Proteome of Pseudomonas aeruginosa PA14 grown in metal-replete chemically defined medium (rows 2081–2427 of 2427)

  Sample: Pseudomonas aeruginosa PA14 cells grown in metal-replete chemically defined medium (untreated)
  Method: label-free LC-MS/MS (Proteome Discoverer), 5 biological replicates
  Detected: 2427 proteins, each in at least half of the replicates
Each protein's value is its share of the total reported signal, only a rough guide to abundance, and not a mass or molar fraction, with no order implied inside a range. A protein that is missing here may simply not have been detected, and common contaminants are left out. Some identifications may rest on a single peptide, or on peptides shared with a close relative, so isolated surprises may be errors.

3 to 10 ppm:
gene or accession	protein
aat	Leucyl/phenylalanyl-tRNA--protein transferase
PA14_00690	Putative metallo-beta-lactamase
PA14_03270	ATP synthase
PA14_03670	sulfate transport protein CysW
PA14_04150	hypothetical protein
PA14_05050	deoxyribonucleotide triphosphate pyrophosphatase
PA14_05330	twitching motility protein PilH
PA14_07200	Uncharacterized protein
PA14_08220	Phage tail assembly chaperone
PA14_10190	transcriptional regulator
PA14_12540	pseudouridine synthase
PA14_15770	NGG1p interacting factor NIF3
PA14_16460	CheW domain-containing protein
PA14_17010	Na(+)/H(+) exchanger protein
PA14_19210	Putative dihydrofolate reductase
PA14_21730	TonB-dependent receptor
PA14_23840	tRNA pseudouridine synthase A
PA14_24600	carboxypeptidase
PA14_27900	transcriptional regulator
PA14_31430	SrfA protein
PA14_33600	Putative iron-regulated membrane protein
PA14_33900	aldehyde dehydrogenase
PA14_34030	Type VI secretion system tube protein Hcp
PA14_36660	alcohol dehydrogenase
PA14_39130	ABC transporter ATP-binding protein
PA14_39320	membrane protein component of ABC ribose transporter
PA14_40250	outer membrane protein
PA14_41820	para-aminobenzoate synthase component I
PA14_42410	Type III secretion system ExsE domain-containing protein
PA14_43300	Putative esterase
PA14_44340	cbb3-type cytochrome c oxidase subunit I
PA14_45790	flagellar motor switch protein
PA14_46540	phospholipase D
PA14_50810	Probable outer membrane protein
PA14_54540	Tripartite tricarboxylate transporter substrate binding protein
PA14_59130	TIGR03761 family integrating conjugative element protein
PA14_61250	APC family lysine-specific permease
PA14_62290	ABC transporter permease
PA14_62530	two-component sensor CbrA
PA14_64960	nicotinate phosphoribosyltransferase
PA14_66020	Metal ABC transporter ATPase
PA14_68530	3-hydroxyacyl-CoA dehydrogenase
PA14_69750	transcriptional regulator
PA14_73120	Putative periplasmic transport protein
rimM	Ribosome maturation factor RimM

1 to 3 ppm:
id	protein name
cas3	CRISPR-associated nuclease/helicase Cas3 subtype I-F/YPEST
dsbB1	Disulfide bond formation protein B 1
erpA	Iron-sulfur cluster insertion protein ErpA
flgH	Flagellar L-ring protein
glnD	Bifunctional uridylyltransferase/uridylyl-removing enzyme
glsA	Glutaminase
mraY	Phospho-N-acetylmuramoyl-pentapeptide-transferase
nhaB	Na(+)/H(+) antiporter NhaB
PA14_00830	Sulfatase-modifying factor enzyme-like domain-containing protein
PA14_00910	Type VI secretion system membrane subunit TssM
PA14_01400	hypothetical protein
PA14_01930	transcriptional regulator PcaR
PA14_03240	secreted protein Hcp
PA14_03480	GntR family transcriptional regulator
PA14_03490	Putative decarboxylase
PA14_03580	transcriptional regulator
PA14_03610	Zn-dependent protease with chaperone function
PA14_03720	sensory box GGDEF domain-containing protein
PA14_04030	Putative lysophospholipase
PA14_04290	Putative integral membrane protein
PA14_04430	NRDE family protein
PA14_04580	dihydrofolate reductase
PA14_04820	Putative transcriptional regulator, TetR family
PA14_04950	monofunctional biosynthetic peptidoglycan transglycosylase
PA14_05410	chemotaxis protein
PA14_07380	DUF6985 domain-containing protein
PA14_07430	Peptidase M60 domain-containing protein
PA14_08160	lytic enzyme
PA14_08440	short chain alcohol dehydrogenase
PA14_09160	bacterioferritin
PA14_09730	dihydrodipicolinate synthase
PA14_09770	sarcosine oxidation and utilization regulator SouR
PA14_09790	transcriptional regulator
PA14_11320	DUF2796 domain-containing protein
PA14_11480	ABC transporter substrate-binding protein
PA14_11940	Lon N-terminal domain-containing protein
PA14_12070	rod shape-determining protein
PA14_12140	transcriptional regulator
PA14_12710	Possible Coenzyme F420-dependent N5,N10-methylene tetrahydromethanopterin reductase
PA14_12780	two-component response regulator
PA14_13620	Na+/H+ antiporter NhaP
PA14_15210	LysR family transcriptional regulator
PA14_15480	transcriptional regulator MerR
PA14_15860	Putative NUDIX hydrolase
PA14_15930	hemolysin
PA14_16100	PET hydrolase/cutinase-like domain-containing protein
PA14_16600	alpha/beta hydrolase
PA14_16610	Putative lipoprotein
PA14_16800	efflux transmembrane protein
PA14_17990	hypothetical protein
PA14_18020	PhzF family phenazine biosynthesis protein
PA14_18650	hypothetical protein
PA14_18960	type VI secretion lipase immunity Tli5A
PA14_19140	cyclohexadienyl dehydratase
PA14_19600	HopJ type III effector protein
PA14_19700	aldolase
PA14_19910	pyruvate dehydrogenase E1 component, beta chain
PA14_19940	Secreted protein
PA14_20530	Uncharacterized protein
PA14_20740	flagellar basal body P-ring biosynthesis protein FlgA
PA14_20770	STAS-domain containing protein PA14_20770
PA14_20840	DUF2804 domain-containing protein
PA14_20970	cytochrome P450
PA14_21640	short chain dehydrogenase
PA14_21670	Secreted protein
PA14_21700	two-component sensor
PA14_22050	lipid A biosynthesis lauroyl acyltransferase
PA14_22680	ABC transporter permease
PA14_22760	two-component response regulator
PA14_22860	transcriptional regulator
PA14_23210	phosphoglycolate phosphatase
PA14_23240	N-ethylammeline chlorohydrolase
PA14_23410	glycosyl transferase family protein
PA14_23590	Putative transcriptional regulator
PA14_24070	general secretion pathway protein K
PA14_24970	Probable lipid kinase YegS-like
PA14_25100	DUF1653 domain-containing protein
PA14_25220	Peptidoglycan-binding protein CsiV
PA14_25990	magnesium chelatase
PA14_26510	precorrin-2 C(20)-methyltransferase
PA14_26620	Translation initiation factor 2
PA14_26730	short-chain dehydrogenase
PA14_27140	Putative ABC transporter, permease protein
PA14_27580	glutathione S-transferase
PA14_28390	Uncharacterized protein
PA14_29360	two-component sensor PfeS
PA14_29600	6-pyruvoyl-tetrahydropterin synthase
PA14_29620	anaerobic nitric oxide reductase transcriptional regulator
PA14_29690	Patatin-like phospholipase family protein
PA14_29730	two-component response regulator BqsR
PA14_29740	two-component sensor BqsS
PA14_29900	NADH dehydrogenase subunit J
PA14_30450	LysR family transcriptional regulator
PA14_31240	nrbE-like protein
PA14_31680	Translocation and assembly module subunit TamA
PA14_31920	outer membrane protein
PA14_32520	Luciferase-like monooxygenase
PA14_32985	glycine cleavage system protein H
PA14_33080	Protein HflC
PA14_33120	Uncharacterized protein
PA14_33150	DUF4946 domain-containing protein
PA14_33590	Thiamine pyrophosphate-binding protein
PA14_33710	protein PvdO
PA14_33720	protein PvdN
PA14_33740	protein PvdP
PA14_33750	outer membrane protein
PA14_33770	Putative ABC export system, membrane fusion protein
PA14_34670	cupin superfamily protein
PA14_34690	LysR family transcriptional regulator
PA14_35470	XRE family transcriptional regulator
PA14_36250	DUF1911 domain-containing protein
PA14_36420	sensor/response regulator hybrid
PA14_36500	Putative cellulase
PA14_37200	ATPase
PA14_37690	sensory box protein
PA14_38370	DUF3203 family protein
PA14_38500	Putative transcriptional regulator, IclR family
PA14_39470	Uncharacterized protein
PA14_39500	DUF4354 family protein
PA14_39520	hydroxylase large subunit
PA14_41070	Methyltransferase type 11 domain-containing protein
PA14_41150	peptidyl nucleoside antibiotic ABC transporter permease NppC
PA14_41630	cytoplasmic membrane-associated protein
PA14_41800	transcriptional regulator
PA14_41930	Putative acetyltransferase
PA14_42130	Putative proteasome-type protease
PA14_42160	Circularly permuted ATP-grasp type 2 domain-containing protein
PA14_42440	translocator outer membrane protein PopD precursor
PA14_42780	Uncharacterized protein
PA14_42940	Putative lipoprotein
PA14_44690	GntR family transcriptional regulator
PA14_44920	Tle cognate immunity protein 4 C-terminal domain-containing protein
PA14_45260	Lipoprotein
PA14_45340	heme exporter protein
PA14_45350	heme exporter protein CcmC
PA14_45910	RND efflux membrane fusion protein
PA14_45970	cation-transporting P-type ATPase
PA14_46170	LysR family transcriptional regulator
PA14_46290	TetR family transcriptional regulator
PA14_47390	transmembrane sensor
PA14_47450	YcgL domain-containing protein PA14_47450
PA14_48040	alkaline proteinase inhibitor AprI
PA14_48570	2-isopropylmalate synthase
PA14_49440	two-component response regulator
PA14_49740	Uncharacterized protein
PA14_50250	flagellar protein FliS
PA14_50710	
PA14_50900	UPF0225 protein PA14_50900
PA14_51280	Glycine cleavage system transcriptional repressor
PA14_51340	transcriptional regulator MvfR
PA14_52070	transcriptional regulator
PA14_52240	two-component sensor
PA14_52280	Uncharacterized protein
PA14_52930	transcriptional regulator
PA14_53120	TenA family transcriptional regulator
PA14_53490	acyltransferase
PA14_53810	Activator of Hsp90 ATPase homologue 1/2-like C-terminal domain-containing protein
PA14_54510	two-component response regulator
PA14_55030	ABC transporter permease
PA14_55060	Integrase catalytic domain-containing protein
PA14_55770	phosphate transporter
PA14_55890	type II secretion system protein
PA14_55920	type II secretion system protein
PA14_56080	exonuclease I
PA14_56890	multidrug efflux protein
PA14_57160	2-dehydropantoate 2-reductase
PA14_57680	Putative hydrolase
PA14_57960	nitrogen regulatory IIA protein
PA14_57980	phosphoryl carrier protein
PA14_58010	Tetratricopeptide repeat protein
PA14_58230	DUF2135 domain-containing protein
PA14_58375	metallopeptidase MdpA
PA14_58550	lipopolysaccharide biosynthetic protein LpxO1
PA14_59190	Uncharacterized protein
PA14_59830	helicase
PA14_60350	peptidyl-prolyl cis-trans isomerase, FkbP-type
PA14_60760	CzcB-like barrel-sandwich hybrid domain-containing protein
PA14_61010	DUF465 domain-containing protein
PA14_61150	oxidoreductase
PA14_61500	Spore coat protein U/FanG domain-containing protein
PA14_62640	ER-bound oxygenase mpaB/mpaB'/Rubber oxygenase catalytic domain-containing protein
PA14_63070	GntR family transcriptional regulator
PA14_63330	glycerolphosphodiesterase
PA14_63530	selenocysteine-specific elongation factor
PA14_63970	Putative membrane protein
PA14_64640	TetR family transcriptional regulator
PA14_65380	tRNA threonylcarbamoyladenosine biosynthesis protein TsaE
PA14_65480	thiosulfate sulfurtransferase
PA14_66010	Putative oxidoreductase
PA14_66830	poly(3-hydroxyalkanoic acid) depolymerase
PA14_69330	Small-conductance mechanosensitive channel
PA14_69870	phosphorylcholine phosphatase
PA14_70060	lipoprotein
PA14_70360	DUF4124 domain-containing protein
PA14_70760	two-component sensor PhoR
PA14_71580	DUF3299 domain-containing protein
PA14_71940	ABC subunit of A-band LPS efflux transporter
PA14_72050	Methyltransferase type 11 domain-containing protein
PA14_72110	Uncharacterized protein
PA14_72230	Probable Na+/Pi symporter
PA14_72900	lipoprotein
pcm	Protein-L-isoaspartate O-methyltransferase
pqqC	Pyrroloquinoline-quinone synthase
recF	DNA replication and repair protein RecF
recR	Recombination protein RecR
rpiA	Ribose-5-phosphate isomerase A
rppH	RNA pyrophosphohydrolase
rsfS	Ribosomal silencing factor RsfS
rsmJ	Ribosomal RNA small subunit methyltransferase J
thiI	tRNA sulfurtransferase
trmA	tRNA/tmRNA (uracil-C(5))-methyltransferase
trmD	tRNA (guanine-N(1)-)-methyltransferase
trpF	N-(5'-phosphoribosyl)anthranilate isomerase
tyrS	Tyrosine--tRNA ligase
xseB	Exodeoxyribonuclease 7 small subunit

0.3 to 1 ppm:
id	description
cas1	CRISPR-associated endonuclease Cas1
cobQ	Cobyric acid synthase
PA14_02190	hypothetical protein
PA14_04640	Putative SAM-dependent methyltransferase
PA14_04780	Putative oxidoreductase, GMC family
PA14_06330	serine/threonine protein kinase
PA14_07110	ArsR family transcriptional regulator
PA14_07280	hypothetical protein
PA14_08500	Putative integral membrane protein
PA14_11280	Putative lipoprotein
PA14_12200	DNA polymerase III subunit delta
PA14_14250	SRPBCC family protein
PA14_16020	Bacteriophage N4 adsorption protein B
PA14_16330	WG repeat-containing protein
PA14_16710	hypothetical protein
PA14_18630	serine protease
PA14_19800	AraC family transcriptional regulator
PA14_19830	DUF1329 domain-containing protein
PA14_26530	precorrin-3 methylase CobJ
PA14_26570	atypical virulence-related response regulator AtvR
PA14_26590	GntR family transcriptional regulator
PA14_26750	DUF1446 domain-containing protein
PA14_29000	Putative protease
PA14_29470	Methyltransferase type 11 domain-containing protein
PA14_31820	aminotransferase
PA14_31890	RND efflux transporter
PA14_32940	transcriptional regulator
PA14_33070	Band 7 domain-containing protein
PA14_33510	Putative MbtH-like protein
PA14_34880	GntR family transcriptional regulator
PA14_39270	Transporter
PA14_40850	hypothetical protein
PA14_41140	peptidyl nucleoside antibiotic ABC transporter permease NppB
PA14_41810	transcriptional regulator
PA14_43810	cytochrome c
PA14_44160	ATP-NAD kinase
PA14_45430	short chain dehydrogenase
PA14_46420	short chain dehydrogenase
PA14_47320	DUF2937 family protein
PA14_47460	ribonuclease D
PA14_47520	transcriptional regulator
PA14_47760	cobyrinic acid a,c-diamide synthase
PA14_48520	membrane-bound lytic murein transglycosylase A
PA14_48740	hypothetical protein
PA14_48770	transcriptional regulator
PA14_49290	TerC family protein
PA14_49640	transcriptional regulator
PA14_49880	YfiR family protein
PA14_50330	Methyltransferase domain-containing protein
PA14_52530	transcriptional regulator
PA14_53400	oxidoreductase
PA14_53910	phospholipid methyltransferase
PA14_54870	HTH araC/xylS-type domain-containing protein
PA14_55200	amidase
PA14_55820	Putative membrane protein
PA14_56660	xenobiotic reductase
PA14_56940	two-component sensor
PA14_57100	permease
PA14_57830	STAS domain-containing protein
PA14_60490	cytochrome c
PA14_61870	Dipeptidase
PA14_62410	PhzF family phenazine biosynthesis protein
PA14_63350	GNAT family acetyltransferase
PA14_63890	short-chain dehydrogenase
PA14_66640	type 4 fimbrial biogenesis protein PilO
PA14_67010	chemotaxis transducer
PA14_67620	Secreted protein
PA14_68670	carboxypeptidase
PA14_69030	Cell division protein ZapA
PA14_70110	cardiolipin synthase
PA14_70170	(S)-ureidoglycine aminohydrolase cupin domain-containing protein
PA14_71750	LysR family transcriptional regulator
PA14_71960	membrane subunit of A-band LPS efflux transporter
PA14_72980	G3E family GTPase
panB1	3-methyl-2-oxobutanoate hydroxymethyltransferase 1
plsX	Phosphate acyltransferase
plsY	Glycerol-3-phosphate acyltransferase
tsaC	Threonylcarbamoyl-AMP synthase

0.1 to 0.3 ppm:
gene or accession	protein name
cysZ	Sulfate transporter CysZ
PA14_15790	phosphoenolpyruvate-protein phosphotransferase
PA14_28420	LysR family transcriptional regulator
PA14_43160	transporter
PA14_44570	short-chain dehydrogenase
PA14_47230	MFS transporter
PA14_73010	Putative cobalamin synthesis protein/P47K family protein

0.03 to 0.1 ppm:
gene or accession	name
PA14_33110	Band 7 domain-containing protein
PA14_50730	